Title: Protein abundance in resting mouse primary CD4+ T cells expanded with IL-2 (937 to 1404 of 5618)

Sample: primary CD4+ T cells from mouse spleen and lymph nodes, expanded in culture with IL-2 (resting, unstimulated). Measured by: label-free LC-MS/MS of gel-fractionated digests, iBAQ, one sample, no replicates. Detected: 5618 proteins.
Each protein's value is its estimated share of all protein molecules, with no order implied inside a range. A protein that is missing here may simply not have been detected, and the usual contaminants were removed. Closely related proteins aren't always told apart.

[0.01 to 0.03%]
Acetoacetyl-CoA synthetase (Aacs); Alanine--tRNA ligase, cytoplasmic (Aars1); 3-ketoacyl-CoA thiolase A, peroxisomal (Acaa1a/Acaa1b); Acetyl-CoA acetyltransferase, cytosolic (Acat2); Cytoplasmic aconitate hydratase (Aco1); Cytosolic acyl coenzyme A thioester hydrolase (Acot7); Long-chain-fatty-acid--CoA ligase 4 (Acsl4); Alpha-centractin (Actr1a); Adenosine kinase (Adk); ADP-ribosylhydrolase ARH1 (Adprh); Proteasomal ubiquitin receptor ADRM1 (Adrm1); Adenylosuccinate synthetase isozyme 2 (Adss2); Aminoacyl tRNA synthase complex-interacting multifunctional protein 1 (Aimp1); AH receptor-interacting protein (Aip); Aldo-keto reductase family 1 member A1 (Akr1a1); Aldo-keto reductase family 1 member C13 (Akr1c13); Delta-aminolevulinic acid dehydratase (Alad); Delta-1-pyrroline-5-carboxylate synthase (Aldh18a1); Fructose-bisphosphate aldolase C (Aldoc); Serine/threonine-protein phosphatase 6 regulatory ankyrin repeat subunit B (Ankrd44); Annexin A7 (Anxa7); AP-1 complex subunit gamma-1 (Ap1g1); AP-1 complex subunit mu-1 (Ap1m1); AP-2 complex subunit alpha-1 (Ap2a1); AP-2 complex subunit beta (Ap2b1); DNA dC->dU-editing enzyme APOBEC-3 (Apobec3); RNA helicase aquarius (Aqr); ADP-ribosylation factor 4 (Arf4); Rho GTPase-activating protein 15 (Arhgap15).
Rho GTPase activating protein 4 (Arhgap4); AT-rich interactive domain-containing protein 1A (Arid1a); ADP-ribosylation factor-like protein 6-interacting protein 1 (Arl6ip1); ADP-ribosylation factor-like protein 8B (Arl8b); Actin-related protein 2/3 complex subunit 5-like protein (Arpc5l); Sarcoplasmic/endoplasmic reticulum calcium ATPase 2 (Atp2a2); Plasma membrane calcium-transporting ATPase 1 (Atp2b1); ATP synthase F(0) complex subunit j, mitochondrial (Atp5mj); V-type proton ATPase catalytic subunit A (Atp6v1a); V-type proton ATPase subunit B, brain isoform (Atp6v1b2); Ataxin-2-like protein (Atxn2l); Large proline-rich protein BAG6 (Bag6); Pre-mRNA-splicing factor SPF27 (Bcas2); Branched-chain-amino-acid aminotransferase, mitochondrial (Bcat2); Transcription factor BTF3 homolog 4 (Btf3l4); Protein BUD31 homolog (Bud31); eIF5-mimic protein 2 (Bzw1); Caspase-6 (Casp6); Catalase (Cat); Carbonyl reductase [NADPH] 1 (Cbr1); 3-oxoacyl-[acyl-carrier-protein] reductase (Cbr4); Cell division cycle and apoptosis regulator protein 1 (Ccar1); Cell cycle and apoptosis regulator protein 2 (Ccar2); Copper chaperone for superoxide dismutase (Ccs); T-cell surface glycoprotein CD3 zeta chain (Cd247); T-cell surface glycoprotein CD3 gamma chain (Cd3g); T-cell surface glycoprotein CD4 (Cd4); CD48 antigen (Cd48); Cell division cycle 5-like protein (Cdc5l).
CDP-diacylglycerol--inositol 3-phosphatidyltransferase (Cdipt); Cyclin-dependent kinase 2 (Cdk2); Cyclin-dependent kinase 6 (Cdk6); Centromere protein K (Cenpk); Centromere protein S (Cenps); MICOS complex subunit Mic19 (Chchd3); Calcium homeostasis endoplasmic reticulum protein (Cherp); Charged multivesicular body protein 4b (Chmp4b); Cytoskeleton-associated protein 5 (Ckap5); Cyclin-dependent kinases regulatory subunit 1 (Cks1b); Clathrin interactor 1 (Clint1); CCR4-NOT transcription complex subunit 1 (Cnot1); Protein canopy homolog 2 (Cnpy2); COP9 signalosome complex subunit 4 (Cops4); COP9 signalosome complex subunit 5 (Cops5); COP9 signalosome complex subunit 6 (Cops6); COP9 signalosome complex subunit 8 (Cops8); Coronin-1C (Coro1c); Cytochrome c oxidase subunit 7A2, mitochondrial (Cox7a2); Copine-3 (Cpne3); Cleavage and polyadenylation specificity factor subunit 6 (Cpsf6); Cyclic AMP-responsive element-binding protein 1 (Creb1); Crk-like protein (Crkl); Cytokine receptor-like factor 3 (Crlf3); Transcriptional repressor CTCF (Ctcf); CTP synthase 1 (Ctps1); CTP synthase 2 (Ctps2); Cathepsin B (Ctsb); Cathepsin S (Ctss).
Cullin-1 (Cul1); Protein CutA (Cuta); NADH-cytochrome b5 reductase 3 (Cyb5r3); Cytochrome c1, heme protein, mitochondrial (Cyc1); Dolichyl-diphosphooligosaccharide--protein glycosyltransferase 48 kDa subunit (Ddost); ATP-dependent RNA helicase DDX19A (Ddx19a); ATP-dependent RNA helicase DDX42 (Ddx42); Exosome complex exonuclease RRP44 (Dis3); DnaJ homolog subfamily B member 11 (Dnajb11); Aspartyl aminopeptidase (Dnpep); Dedicator of cytokinesis protein 11 (Dock11); D-aminoacyl-tRNA deacylase 1 (Dtd1); 3-beta-hydroxysteroid-Delta(8),Delta(7)-isomerase (Ebp); Proteasome adapter and scaffold protein ECM29 (Ecpas); Enhancer of mRNA-decapping protein 4 (Edc4); Eukaryotic translation elongation factor 1 epsilon-1 (Eef1e1); Eukaryotic translation initiation factor 2A (Eif2a); Translation initiation factor eIF2B subunit alpha (Eif2b1); Eukaryotic translation initiation factor 3 subunit G (Eif3g); Eukaryotic translation initiation factor 4B (Eif4b); Eukaryotic translation initiation factor 5 (Eif5); Ribosomal RNA small subunit methyltransferase NEP1 (Emg1); Transcription and mRNA export factor ENY2 (Eny2); ERO1-like protein alpha (Ero1a); Endoplasmic reticulum resident protein 44 (Erp44); Exosome complex component RRP41 (Exosc4); Exosome complex component RRP46 (Exosc5); Protein FAM107B (Fam107b); Constitutive coactivator of PPAR-gamma-like protein 1 (FAM120A).
Peptidyl-prolyl cis-trans isomerase FKBP5 (Fkbp5); Protein flightless-1 homolog (Flii); Protein FRG1 (Frg1); Ferritin heavy chain (Fth1); FYN-binding protein 1 (Fyb1); H/ACA ribonucleoprotein complex subunit 1 (Gar1); GDP-L-fucose synthase (Gfus); Golgi apparatus protein 1 (Glg1); Glyoxalase domain-containing protein 4 (Glod4); Glutaredoxin-3 (Glrx3); Glycolipid transfer protein (Gltp); Glia maturation factor beta (Gmfb); GMP synthase [glutamine-hydrolyzing] (Gmps); Guanine nucleotide-binding protein G(i) subunit alpha-3 (Gnai3); Guanine nucleotide-binding protein G(I)/G(S)/G(O) subunit gamma-5 (Gng5); GrpE protein homolog 1, mitochondrial (Grpel1); Gelsolin (Gsn); Glutathione reductase, mitochondrial (Gsr); Glutathione S-transferase omega-1 (Gsto1); General transcription factor II-I (Gtf2i); GTP-binding protein 1 (Gtpbp1); Granzyme A (Gzma); Trifunctional enzyme subunit beta, mitochondrial (Hadhb); Histone acetyltransferase type B catalytic subunit (Hat1); Vigilin (Hdlbp); HEAT repeat-containing protein 1 (Heatr1); Heterogeneous nuclear ribonucleoprotein D-like (Hnrnpdl); Heterogeneous nuclear ribonucleoprotein H2 (Hnrnph2); Heterogeneous nuclear ribonucleoprotein L-like (Hnrnpll).
Heterogeneous nuclear ribonucleoprotein Q (Hnrnpr); Very-long-chain 3-oxoacyl-CoA reductase (Hsd17b12); Heat shock 70 kDa protein 14 (Hspa14); Heat shock protein 105 kDa (Hsph1); Ide; Isocitrate dehydrogenase [NADP], mitochondrial (Idh2); Gamma-interferon-inducible lysosomal thiol reductase (Ifi30); Interferon-induced 35 kDa protein homolog (Ifi35); DNA-binding protein Ikaros (Ikzf1); Interleukin-2 receptor subunit alpha (Il2ra); MICOS complex subunit Mic60 (Immt); Inosine-5'-monophosphate dehydrogenase 1 (Impdh1); Phosphatidylinositol 3,4,5-trisphosphate 5-phosphatase 1 (Inpp5d); Inositol 1,4,5-triphosphate receptor associated 2 (Irag2); Kinesin-1 heavy chain (Kif5b); Importin subunit alpha-4 (Kpna3); Ragulator complex protein LAMTOR1 (Lamtor1); Cytosol aminopeptidase (Lap3); La-related protein 1 (Larp1); Lymphocyte cytosolic protein 2 (Lcp2); Galectin-3-binding protein (Lgals3bp); Vesicular integral-membrane protein VIP36 (Lman2); Endoplasmic reticulum junction formation protein lunapark (Lnpk); Leupaxin (Lpxn); Leucine-rich PPR motif-containing protein, mitochondrial (Lrpprc); Leucine-rich repeat-containing protein 47 (Lrrc47); U6 snRNA-associated Sm-like protein LSm4 (Lsm4); U6 snRNA-associated Sm-like protein LSm7 (Lsm7); Luc7-like protein 3 (Luc7l3).
Acyl-protein thioesterase 1 (Lypla1); Mitotic spindle assembly checkpoint protein MAD2A (Mad2l1); Dual specificity mitogen-activated protein kinase kinase 1 (Map2k1); Methionine adenosyltransferase 2 subunit beta (Mat2b); Malignant T-cell-amplified sequence 1 (Mcts1); NAD-dependent malic enzyme, mitochondrial (Me2); Protein MEMO1 (Memo1); Protein MIX23 (Mix23); MOB kinase activator 1A (Mob1a/Mob1b); Putative helicase MOV-10 (Mov10); Methylthioribose-1-phosphate isomerase (Mri1); mRNA turnover protein 4 homolog (Mrto4); DNA mismatch repair protein Msh2 (Msh2); DNA mismatch repair protein Msh6 (Msh6); S-methyl-5'-thioadenosine phosphorylase (Mtap); ATP synthase F(0) complex subunit a (Mtatp6); Cytochrome c oxidase subunit 1 (Mtco1); Metaxin-2 (Mtx2); Myeloid-derived growth factor (Mydgf); MYG1 exonuclease (Myg1); Myosin regulatory light chain 12B (Myl12b); N-alpha-acetyltransferase 10 (Naa10); N-alpha-acetyltransferase 15, NatA auxiliary subunit (Naa15); SOSS complex subunit B1 (Nabp2); Nascent polypeptide-associated complex subunit alpha, muscle-specific form (Naca); NAD(P)H-hydrate epimerase (Naxe); Nuclear cap-binding protein subunit 2 (Ncbp2); Nck-associated protein 1-like (Nckap1l); NADH dehydrogenase [ubiquinone] 1 alpha subcomplex subunit 12 (Ndufa12).
NADH dehydrogenase [ubiquinone] 1 alpha subcomplex subunit 5 (Ndufa5); NADH dehydrogenase [ubiquinone] 1 alpha subcomplex subunit 6 (Ndufa6); NADH dehydrogenase [ubiquinone] 1 beta subcomplex subunit 10 (Ndufb10); NADH dehydrogenase [ubiquinone] 1 beta subcomplex subunit 4 (Ndufb4); NADH dehydrogenase [ubiquinone] iron-sulfur protein 3, mitochondrial (Ndufs3); Negative elongation factor D (Nelfcd); Nuclear factor of activated T-cells, cytoplasmic 2 (Nfatc2); Nuclear factor NF-kappa-B p105 subunit (Nfkb1); 60S ribosome subunit biogenesis protein NIP7 homolog (Nip7); Glycylpeptide N-tetradecanoyltransferase 1 (Nmt1); Nucleolar and coiled-body phosphoprotein 1 (Nolc1); Puromycin-sensitive aminopeptidase (Npepps); NSFL1 cofactor p47 (Nsfl1c); Nuclear ubiquitous casein and cyclin-dependent kinase substrate 1 (Nucks1); NudC domain-containing protein 2 (Nudcd2); ADP-sugar pyrophosphatase (Nudt5); Nuclear pore complex protein Nup153 (Nup153); Nuclear pore complex protein Nup155 (Nup155); Nuclear pore complex protein Nup160 (Nup160); Nucleoporin 205 (Nup205); Nuclear pore complex protein Nup214 (Nup214); Nuclear pore glycoprotein p62 (Nup62); Nuclear pore complex protein Nup93 (Nup93); Ornithine aminotransferase, mitochondrial (Oat); UDP-N-acetylglucosamine--peptide N-acetylglucosaminyltransferase 110 kDa subunit (Ogt); Obg-like ATPase 1 (Ola1); Polyadenylate-binding protein 2 (Pabpn1); Platelet-activating factor acetylhydrolase IB subunit alpha1 (Pafah1b3); Gamma-parvin (Parvg).
PEST proteolytic signal-containing nuclear protein (Pcnp); 28 kDa heat- and acid-stable phosphoprotein (Pdap1); Protein RRP5 homolog (Pdcd11); Programmed cell death protein 5 (Pdcd5); Programmed cell death protein 6 (Pdcd6); Pyruvate dehydrogenase E1 component subunit alpha, somatic form, mitochondrial (Pdha1); Pyruvate dehydrogenase E1 component subunit beta, mitochondrial (Pdhb); Sister chromatid cohesion protein PDS5 homolog B (Pds5b); Prefoldin subunit 1 (Pfdn1); Prefoldin subunit 4 (Pfdn4); Glycerol-3-phosphate phosphatase (Pgp); Peptidyl-prolyl cis-trans isomerase NIMA-interacting 1 (Pin1); Peptidyl-prolyl cis-trans isomerase NIMA-interacting 4 (Pin4); Pleiotropic regulator 1 (Plrg1); Protein PML (Pml); Pinin (Pnn); DNA polymerase alpha catalytic subunit (Pola1); DNA polymerase delta catalytic subunit (Pold1); DNA-directed RNA polymerase II subunit RPB1 (Polr2a); DNA-directed RNA polymerase II subunit RPB2 (Polr2b); DNA-directed RNA polymerases I, II, and III subunit RPABC1 (Polr2e); Protein phosphatase 1G (Ppm1g); Serine/threonine-protein phosphatase PP1-beta catalytic subunit (Ppp1cb); Protein phosphatase 1 regulatory subunit 7 (Ppp1r7); Serine/threonine-protein phosphatase 2A 55 kDa regulatory subunit B alpha isoform (Ppp2r2a); Serine/threonine-protein phosphatase 5 (Ppp5c); Serine/threonine-protein phosphatase 6 catalytic subunit (Ppp6c); cAMP-dependent protein kinase catalytic subunit beta (Prkacb); Glucosidase 2 subunit beta (Prkcsh).
U4/U6 small nuclear ribonucleoprotein Prp31 (Prpf31); Pre-mRNA-processing factor 40 homolog A (Prpf40a); Protein PRRC2C (Prrc2c); PC4 and SFRS1-interacting protein (Psip1); 26S proteasome regulatory subunit 7 (Psmc2); Proteasome assembly chaperone 1 (Psmg1); Paraspeckle component 1 (Pspc1); Parathymosin (Ptms); Peptidyl-tRNA hydrolase 2, mitochondrial (Ptrh2); Transcriptional activator protein Pur-alpha (Pura); Ras-related protein Rab-21 (Rab21); Ras-related protein Rab-35 (Rab35); Double-strand-break repair protein rad21 homolog (Rad21); DNA repair protein RAD50 (Rad50); mRNA export factor (Rae1); Ran GTPase-activating protein 1 (Rangap1); Rap1 GTPase-GDP dissociation stimulator 1 (Rap1gds1); RAS protein activator like-3 (Rasal3); Radixin (Rdx); Receptor expression-enhancing protein 5 (Reep5); Replication factor C subunit 5 (Rfc5); Ribosomal oxygenase 2 (Riox2); Ribonuclease H2 subunit A (Rnaseh2a); RNA-binding protein with serine-rich domain 1 (Rnps1); Large ribosomal subunit protein eL34 (Rpl34); Ribosomal protein S6 kinase alpha-3 (Rps6ka3); Ras-related protein R-Ras2 (Rras2); Ras suppressor protein 1 (Rsu1); Reticulon-3 (Rtn3).
Protein S100-A4 (S100a4); Scaffold attachment factor B2 (Safb2); Histone deacetylase complex subunit SAP18 (Sap18); Small COPII coat GTPase SAR1B (Sar1b); U4/U6.U5 tri-snRNP-associated protein 1 (Sart1); Spliceosome associated factor 3, U4/U6 recycling protein (Sart3); Ribosome maturation protein SBDS (Sbds); Stromal cell-derived factor 2-like protein 1 (Sdf2l1); Succinate dehydrogenase cytochrome b560 subunit, mitochondrial (Sdhc); Signal peptidase complex catalytic subunit SEC11A (Sec11a); Protein SEC13 homolog (Sec13); Protein transport protein Sec23B (Sec23b); SEC24 homolog C, COPII coat complex component (Sec24c); Protein transport protein Sec31A (Sec31a); Selenide, water dikinase 1 (Sephs1); Septin-2 (Septin2); Adapter Sh3bgrl (Sh3bgrl); SH3 domain-binding protein 1 (Sh3bp1); Serine hydroxymethyltransferase, cytosolic (Shmt1); Paired amphipathic helix protein Sin3a (Sin3a); Superkiller complex protein 8 (Skic8); S-phase kinase-associated protein 1 (Skp1); Monocarboxylate transporter 1 (Slc16a1); Monocarboxylate transporter 4 (Slc16a3); Mitochondrial 2-oxoglutarate/malate carrier protein (Slc25a11); ADP/ATP translocase 1 (Slc25a4); Schlafen family member 1 (Slfn1); Small acidic protein (Smap); SWI/SNF complex subunit SMARCC1 (Smarcc1).
Vacuolar-sorting protein SNF8 (Snf8); U5 small nuclear ribonucleoprotein 40 kDa protein (Snrnp40); SNW domain-containing protein 1 (Snw1); Sorting nexin-12 (Snx12); Sorting nexin-2 (Snx2); Sorting nexin-3 (Snx3); Signal peptidase complex subunit 2 (Spcs2); Signal peptidase complex subunit 3 (Spcs3); Signal recognition particle 14 kDa protein (Srp14); Signal recognition particle 19 kDa protein (Srp19); Signal recognition particle subunit SRP54 (Srp54); Signal recognition particle subunit SRP72 (Srp72); Signal recognition particle 9 kDa protein (Srp9); SRSF protein kinase 1 (Srpk1); Serine and arginine-rich splicing factor 11 (Srsf11); Single-stranded DNA-binding protein, mitochondrial (Ssbp1); Translocon-associated protein subunit alpha (Ssr1); Cohesin subunit SA (Stag2); Signal transducer and activator of transcription 3 (Stat3); Signal transducer and activator of transcription 5B (Stat5b); Stimulator of interferon genes protein (Sting1); Serine/threonine-protein kinase 10 (Stk10); STE20/SPS1-related proline-alanine-rich protein kinase (Stk39); Serine-threonine kinase receptor-associated protein (Strap); SUN domain-containing protein 2 (Sun2); Transcription elongation factor SPT6 (Supt6h); Surfeit locus protein 4 (Surf4); Symplekin (Sympk); Synaptogyrin-2 (Syngr2).
Antigen peptide transporter 1 (Tap1); Transcription elongation factor A protein 1 (Tcea1); Very-long-chain enoyl-CoA reductase (Tecr); Protein-glutamine gamma-glutamyltransferase 2 (Tgm2); THUMP domain-containing protein 1 (Thumpd1); Mitochondrial import inner membrane translocase subunit Tim13 (Timm13); Thymidine kinase, cytosolic (Tk1); Transmembrane 9 superfamily member 3 (Tm9sf3); Transmembrane protein 256 (Tmem256); Tumor necrosis factor alpha-induced protein 8 (Tnfaip8); Tumor protein D54 (Tpd52l2); Translin-associated protein X (Tsnax); Tubulin--tyrosine ligase-like protein 12 (Ttll12); Tubulin alpha-1C chain (Tuba1c); Thymidylate synthase (Tyms); Ubiquitin-conjugating enzyme E2 C (Ube2c); Ubiquitin carboxyl-terminal hydrolase isozyme L5 (Uchl5); E3 ubiquitin-protein ligase UHRF1 (Uhrf1); Cytochrome b-c1 complex subunit 9 (Uqcr10); Cytochrome b-c1 complex subunit Rieske, mitochondrial (Uqcrfs1); Ubiquitin carboxyl-terminal hydrolase 14 (Usp14); Ubiquitin carboxyl-terminal hydrolase 7 (Usp7); Ubiquitin carboxyl-terminal hydrolase 9X (Usp9x); Vesicle-associated membrane protein 3 (Vamp3); Vesicle-associated membrane protein-associated protein A (Vapa); Proto-oncogene vav (Vav1); Prefoldin subunit 3 (Vbp1); Vacuolar protein-sorting-associated protein 25 (Vps25); Vacuolar protein sorting-associated protein 4B (Vps4b).
Serine/threonine-protein kinase VRK1 (Vrk1); Ribosome biogenesis protein WDR12 (Wdr12); WD repeat-containing protein 82 (Wdr82); Tyrosine--tRNA ligase, cytoplasmic (Yars1); Zinc finger CCCH domain-containing protein 18 (Zc3h18); BUB3-interacting and GLEBS motif-containing protein ZNF207 (Znf207); Zyxin (Zyx).

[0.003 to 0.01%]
AP2-associated protein kinase 1 (Aak1); Abl interactor 1 (Abi1); Acyl-coenzyme A thioesterase 13 (Acot13); Gamma-adducin (Add3); Putative adenosylhomocysteinase 3 (Ahcyl2); Acylamino-acid-releasing enzyme (Apeh); Rho GTPase-activating protein 30 (Arhgap30); Bcl-2 homologous antagonist/killer (Bak1); Ribosome biogenesis protein BOP1 (Bop1); Calpain-2 catalytic subunit (Capn2); Calpastatin (Cast); Coiled-coil and C2 domain-containing protein 1B (Cc2d1b); T-cell differentiation antigen CD6 (Cd6); Protein CDV3 (Cdv3); 2',3'-cyclic-nucleotide 3'-phosphodiesterase (Cnp); Catechol O-methyltransferase (Comt); Cleavage and polyadenylation specificity factor subunit 1 (Cpsf1); C-terminal-binding protein 1 (Ctbp1); Probable ATP-dependent RNA helicase DDX23 (Ddx23); Dynein light chain Tctex-type 1 (Dynlt1); Enoyl-CoA hydratase, mitochondrial (Echs1); Enoyl-CoA delta isomerase 1, mitochondrial (Eci1); Emerin (Emd); Extended synaptotagmin-2 (Esyt2); Exosome complex component MTR3 (Exosc6); Formin-binding protein 1 (Fnbp1).
Transcriptional repressor p66-beta (Gatad2b); Guanine nucleotide-binding protein G(s) subunit alpha isoforms short (Gnas); Guanine nucleotide-binding protein G(I)/G(S)/G(O) subunit gamma-12 (Gng12); Glucosamine 6-phosphate N-acetyltransferase (Gnpnat1); Beta-adrenergic receptor kinase 1 (Grk2); General transcription factor IIF subunit 2 (Gtf2f2); Beta-glucuronidase (Gusb); Heme oxygenase 2 (Hmox2); E3 ubiquitin-protein ligase HUWE1 (Huwe1); Huntingtin-interacting protein K (Hypk); Type II inositol 3,4-bisphosphate 4-phosphatase (Inpp4b); Importin-9 (Ipo9); Inositol-3-phosphate synthase 1 (Isyna1); Integrin beta-1 (Itgb1); Kinesin-like protein KIF11 (Kif11); Chromosome-associated kinesin KIF4 (Kif4); MICOS complex subunit Mic10 (Micos10); Chandra protein (Ms4a4b); Metastasis-associated protein MTA2 (Mta2); Myosin light chain 3 (Myl3/Myl1); Serine/threonine-protein kinase Nek7 (Nek7); NmrA-like family domain-containing protein 1 (Nmral1); Cytosolic Fe-S cluster assembly factor NUBP2 (Nubp2); Nuclear pore complex protein Nup133 (Nup133); Nuclear pore complex protein Nup98-Nup96 (Nup98); Nuclear RNA export factor 1 (Nxf1).
Presequence protease, mitochondrial (Pitrm1); Phospholipase A-2-activating protein (Plaa); 1-phosphatidylinositol 4,5-bisphosphate phosphodiesterase gamma-1 (Plcg1); Phosphomannomutase 2 (Pmm2); DNA-directed RNA polymerase II subunit RPB3 (Polr2c); DNA-directed RNA polymerase II subunit RPB11 (Polr2j); Serine/threonine-protein phosphatase 6 regulatory subunit 3 (Ppp6r3); 26S proteasome non-ATPase regulatory subunit 5 (Psmd5); Proteasome assembly chaperone 4 (Psmg4); Transcriptional regulator protein Pur-beta (Purb); Pyrroline-5-carboxylate reductase 2 (Pycr2); Regulator of G-protein signaling 10 (Rgs10); Receptor-interacting serine/threonine-protein kinase 3 (Ripk3); Ribonuclease H2 subunit B (Rnaseh2b); Protein transport protein Sec61 subunit alpha isoform 1 (Sec61a1/Sec61a2); Protein transport protein Sec61 subunit gamma (Sec61g); SWI/SNF-related matrix-associated actin-dependent regulator of chromatin subfamily E member 1 (Smarce1); Serine/threonine-protein kinase 38 (Stk38); Stomatin-like protein 2, mitochondrial (Stoml2); Protein SGT1 homolog (Sugt1); Transcription elongation factor SPT4-B (Supt4h1b/Supt4h1a); Nucleolysin TIAR (Tial1); TIP41-like protein (Tiprl); Heat shock protein 75 kDa, mitochondrial (Trap1); Elongation factor Ts, mitochondrial (Tsfm); Ubiquitin-conjugating enzyme E2 A (Ube2a).
Ubiquilin-1 (Ubqln1); Uroporphyrinogen decarboxylase (Urod); Ubiquitin carboxyl-terminal hydrolase 39 (Usp39); WD repeat-containing protein 5 (Wdr5); Exportin-7 (Xpo7); Y-box-binding protein 3 (Ybx3).